# Liver lipids in Fads2 knockout versus wild-type mice (positive-mode lipidomics)

Livers of young adult male C57BL/6J mice lacking Fads2 were compared with wild-type livers by reversed-phase LC-MS/MS in positive ion mode. Fads2 encodes delta-6 desaturase, which starts the conversion of linoleic and alpha-linolenic acids into arachidonic acid (20:4) and docosahexaenoic acid (22:6). Summed names such as 'PC 40:3' give total carbons and double bonds when the chains were not resolved.

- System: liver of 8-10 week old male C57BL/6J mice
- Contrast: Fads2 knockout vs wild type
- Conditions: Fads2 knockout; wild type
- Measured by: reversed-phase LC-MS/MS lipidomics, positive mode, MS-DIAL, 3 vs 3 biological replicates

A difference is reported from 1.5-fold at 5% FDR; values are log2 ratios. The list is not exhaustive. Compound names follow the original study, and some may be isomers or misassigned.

Of 651 compounds tested, 126 were higher and 148 lower in “Fads2 knockout” than in “wild type”.

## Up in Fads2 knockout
PI 38:2: +3.7; PI 37:5: +2.9; PI 36:5: +2.7; CAR 20:2: +2.6; CAR 20:1: +2.6; CAR 18:1: +2.4; DG 18:1_24:5: +2.4; BMP 18:1_18:3: +2.2; PE P-16:0/18:2: +2.2.
CAR 18:2: +2.2; CE 24:5: +2.2; PI 36:1: +2.1; CAR 10:0: +2.1; CAR 20:5: +2.0; DG 18:0_20:5: +2.0; CAR 14:1: +1.9; PE P-16:0/20:5: +1.8; CAR 22:1: +1.8.
PI 40:5: +1.7; PI 36:2: +1.7; LPC 20:2: +1.6; PI 38:6: +1.6; PE P-18:1/18:1: +1.6; PC 16:1_20:5: +1.6; DG 17:1_18:2: +1.5; PS 34:2: +1.5; PE 16:1_18:2: +1.5.
PE 34:3: +1.5; LPC 19:1: +1.5; DG 16:1_18:2: +1.5; LPC 20:1: +1.5; HexCer 18:1;O2/16:0: +1.5; DG 16:0_18:2: +1.4; PI 38:5: +1.4; PE P-18:0/18:2: +1.4; PC 19:1_18:2: +1.4.
DG 18:0_18:2: +1.4; DG 20:1_18:2: +1.3; DG 18:0_22:5: +1.3; CAR 16:0: +1.3; DG 18:1_20:1: +1.3; PE 36:6: +1.3; PS 18:0_18:2: +1.3; PE P-18:1/18:2: +1.3; DG 18:1_20:5: +1.3.
PE 38:3: +1.3; DG 16:0_16:1: +1.2; BMP 18:2_22:6: +1.2; TG 18:0_18:1_18:2: +1.2; PE 18:1_18:2: +1.2; PE P-16:0/18:1: +1.2; PI 38:7: +1.1; PC 34:5: +1.1; DG 18:2_20:5: +1.1.
PE 16:0_20:5: +1.1; PI 40:7: +1.1; PC 18:1_18:2: +1.1; DG 14:0_18:2: +1.1; BMP 18:1_22:6: +1.0; DG 18:1_18:2: +1.0; PE 32:2: +1.0; PE 37:5: +1.0; LPE 18:2: +1.0.
LPE 20:5: +1.0; DG 18:1_18:1: +1.0; PE 18:1_20:5: +1.0; SM 32:1;O2: +1.0; PE P-18:1/22:5: +1.0; PS 18:1_22:6: +1.0; DG 18:2_18:3: +1.0; PC 20:1_18:2: +1.0; DG 17:0_18:2: +1.0.
PC O-34:2: +1.0; PE 16:0_18:1: +1.0; HexCer 18:1;O2/24:1: +1.0; PE 18:0_20:5: +0.9; PI 34:1: +0.9; LPC 20:5: +0.9; PE 18:2_18:2: +0.9; PE P-18:2/20:2: +0.9; LPC 18:2: +0.9.
PC 18:0_20:5: +0.9; DG 18:1_22:5: +0.9; DG 16:0_20:5: +0.9; PS 18:0_20:5: +0.9; Cer 18:1;O2/16:0: +0.9; PC 19:0_18:2: +0.9; PC 42:6: +0.9; PC 42:5: +0.9; SM 36:2;O3: +0.9.
DG 16:0_18:1: +0.9; PE 40:6: +0.9; PI 39:6: +0.8; DG 18:2_18:2: +0.8; PE 16:0_18:2: +0.8; PE 42:5: +0.8; PS 36:5: +0.8; DG 18:0_18:1: +0.8; PC 36:6: +0.8.
PE 16:0_16:1: +0.8; PE 18:1_20:1: +0.8; PC 18:1_22:5: +0.8; LPC 18:1: +0.7; PI 34:3: +0.7; PE 36:5: +0.7; PI 39:5: +0.7; PE 35:3: +0.7; PE P-18:0/20:1: +0.7.
PE 18:0_18:2: +0.7; PC 18:0_18:2: +0.7; PE 38:6: +0.7; DG 15:0_18:2: +0.7; PE 18:0_20:2: +0.7; PC O-36:4: +0.6; PI 36:3: +0.6; PE 38:5: +0.6; PC 41:7: +0.6.
PS 40:5: +0.6; DG 16:0_18:3: +0.6; PC 42:7: +0.6; PC 36:1: +0.6; PE 36:1: +0.6; PE P-18:0/22:5: +0.6; PC 16:0_20:5: +0.6; HexCer 18:1;O2/23:0: +0.6; PC 18:2_18:2: +0.6.

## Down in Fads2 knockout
TG 22:6_22:6_22:6: -4.2; PC 40:3: -4.2; PC 20:4_22:6: -3.6; TG 18:2_22:6_24:6: -3.6; PC 38:3: -3.5; TG 18:2_22:6_22:6: -3.3; PC 40:7: -3.3; CE 22:4: -3.2; PC 18:0_20:4: -3.2; TG 20:5_22:6_22:6: -3.1.
CE 20:4: -3.1; PC 16:0_20:4: -3.0; PC 39:3: -3.0; TG 20:3_22:6_22:6: -3.0; TG 18:1_22:6_22:6: -2.8; TG 18:1_22:1_22:6: -2.8; TG 20:4_20:5_22:6: -2.8; PE P-18:0/20:4: -2.7; PE 40:4: -2.7; TG 18:1_20:5_22:6: -2.7.
LPC 20:4: -2.7; PE P-20:0/20:4: -2.6; PC 38:4: -2.6; PC 16:0_18:3: -2.4; PC 18:0_20:3: -2.4; PE P-18:0/22:4: -2.4; TG O-16:0_16:0_20:4: -2.3; TG 16:0_22:0_18:1: -2.3; TG 20:1_18:2_24:6: -2.2; PE 18:0_20:3: -2.1.
CL 36:4_38:5: -2.1; TG 16:0_20:0_18:1: -2.1; PE P-16:0/20:4: -2.0; TG 18:2_20:5_22:6: -2.0; PE P-16:0/22:4: -2.0; TG 18:2_20:3_22:6: -2.0; PE 16:0_20:4: -2.0; LPC 20:3: -2.0; TG 16:0_18:1_24:1: -2.0; TG O-16:0_18:1_22:4: -2.0.
TG 20:0_18:1_20:1: -1.9; DG 16:0_20:4: -1.9; LPE 20:4: -1.9; PE 37:4: -1.9; TG 18:1_20:1_22:1: -1.8; TG 18:0_18:1_20:1: -1.8; PC 43:9: -1.8; TG 18:2_22:5_22:6: -1.8; CE 20:3: -1.8; PE 18:0_20:4: -1.8.
TG 18:1_18:2_24:6: -1.8; TG 16:0_18:1_22:1: -1.8; TG 18:1_20:1_22:6: -1.8; TG 18:2_18:2_22:6: -1.7; PC 37:3: -1.7; TG 18:2_18:3_22:6: -1.6; PS 18:0_20:4: -1.6; PC 39:4: -1.6; PS 36:4: -1.6; PC 33:1: -1.6.
TG 18:1_18:1_22:6: -1.5; TG 16:0_18:1_22:6: -1.5; PS 42:10: -1.5; TG O-20:1_16:0_16:0: -1.5; TG 16:0_19:0_18:1: -1.5; TG O-18:1_16:0_18:1: -1.5; TG 18:0_18:1_24:5: -1.5; TG O-18:0_16:0_16:0: -1.5; DG 18:0_20:4: -1.5; TG 18:1_20:3_22:6: -1.4.
TG 16:0_24:5_22:6: -1.4; TG 16:0_18:2_22:6: -1.4; TG 18:1_22:1_20:3: -1.4; TG 18:1_22:4_22:6: -1.4; BMP 20:4_22:6: -1.4; TG 18:1_18:3_22:6: -1.4; PS 38:4: -1.3; TG 16:0_24:1_18:2: -1.3; TG 18:1_18:2_22:6: -1.3; SM 40:1;O2: -1.3.
TG 18:1_18:2_24:2: -1.3; Cer 18:2;O2/22:0: -1.2; PE 48:11: -1.2; TG 18:1_18:1_24:1: -1.2; TG 18:0_18:2_22:6: -1.2; TG 20:1_18:2_22:6: -1.2; PS 37:4: -1.2; TG 15:0_18:2_22:6: -1.2; SM 18:1;O2/22:0: -1.2; TG 16:1_20:5_22:6: -1.2.
TG 16:1_18:1_24:1: -1.2; PE 18:1_20:4: -1.2; TG 18:2_18:4_22:6: -1.2; PC O-40:9: -1.2; PE 39:4: -1.1; CE 18:0: -1.1; TG 17:0_18:1_20:1: -1.1; TG O-16:0_18:1_18:1: -1.1; PC 37:1: -1.1; TG 18:1_24:1_18:2: -1.1.
TG 18:1_18:1_22:1: -1.1; PS 40:8: -1.1; TG 16:0_18:0_18:1: -1.1; PC 35:1: -1.0; TG 16:0_18:1_22:5: -1.0; TG 18:1_22:4_22:5: -1.0; TG 12:0_18:2_20:4: -1.0; TG 18:1_22:1_18:2: -0.9; TG 16:0_18:1_20:1: -0.9; TG 17:0_20:5_22:6: -0.9.
SM 40:2;O2: -0.9; VAE 17:0: -0.9; TG 17:0_18:1_20:5: -0.9; TG 14:1_18:2_22:6: -0.9; PC 20:4_20:5: -0.9; CL 36:4_40:8: -0.9; PE 38:4: -0.9; TG 16:1_18:2_22:6: -0.9; TG 16:0_18:1_19:1: -0.9; PI 39:4: -0.9.
TG 21:0_18:1_18:2: -0.9; PC 44:12: -0.9; TG 12:0_18:2_22:6: -0.9; SM 44:1;O3: -0.8; TG 18:1_18:1_22:4: -0.8; PE 37:6: -0.8; TG 16:0_17:0_18:1: -0.8; TG 18:1_21:1_18:2: -0.8; PE 39:6: -0.8; TG 16:2_18:2_22:6: -0.8.
VAE 15:0: -0.8; PC 16:0_22:5: -0.7; TG 20:1_18:2_20:2: -0.7; SM 38:1;O2: -0.7; SM 18:1;O2/24:0: -0.7; TG 15:0_18:2_20:5: -0.7; PC 15:0_22:6: -0.7; CE 22:6: -0.7; PI 36:4: -0.7; PC 17:0_22:6: -0.6.
TG 16:0_18:2_20:5: -0.6; TG 18:1_18:1_20:1: -0.6; TG 17:0_18:2_20:5: -0.6; TG 16:0_18:2_22:5: -0.6; PC 18:2_22:6: -0.6; PC 38:1: -0.6; PE P-20:0/22:6: -0.6; SM 21:1;O2/20:1: -0.6.

Triacylglycerols rich in 22:6 show the strongest drops, led by TG 22:6_22:6_22:6, together with arachidonate-containing PCs and cholesteryl esters of 20:4 and 22:4. Acylcarnitines rise across several chain lengths, including CAR 20:2, CAR 20:1 and CAR 18:1. Rises in CAR 20:2 and LPC 20:2 fit elongation of linoleic acid when delta-6 desaturation is missing.